Title: Homo sapiens B1N7B8 Cryocrystalglobulin CC1 kappa light chain variable region

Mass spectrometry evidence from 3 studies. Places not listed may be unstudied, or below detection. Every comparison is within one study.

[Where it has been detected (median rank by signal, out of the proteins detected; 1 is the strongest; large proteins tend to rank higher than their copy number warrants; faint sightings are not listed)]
• vagina (microbial community with Homo sapiens)	#140 of 520 (1 study)
• intervertebral disc	#270 of 1400 (1 study)
• intervertebral disc (Homo sapiens with Mycobacterium tuberculosis)	#910 of 1400 (1 study)

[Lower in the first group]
• severe vs mild COVID-19 — extracellular vesicles isolated from human blood plasma — 2.6x (n=8)